# Schizosaccharomyces pombe Uncharacterized membrane protein C3B8.06 (SPBC3B8.06)

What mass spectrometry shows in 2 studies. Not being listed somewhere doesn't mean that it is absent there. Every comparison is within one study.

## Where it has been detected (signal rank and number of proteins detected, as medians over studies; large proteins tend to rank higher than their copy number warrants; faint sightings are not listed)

cultured cells	rank 1500 of 3600 (1 study)

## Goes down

Schizosaccharomyces pombe whole-cell lysates | phosphate-free medium for 4 h vs before starvation | 1.4x
Schizosaccharomyces pombe whole-cell lysates | phosphate-free medium for 8 h vs before starvation | 2.1x
Schizosaccharomyces pombe whole-cell lysates | phosphate-free medium for 12 h vs before starvation | 2.5x
Schizosaccharomyces pombe whole-cell lysates | phosphate-free medium for 24 h vs before starvation | 2.9x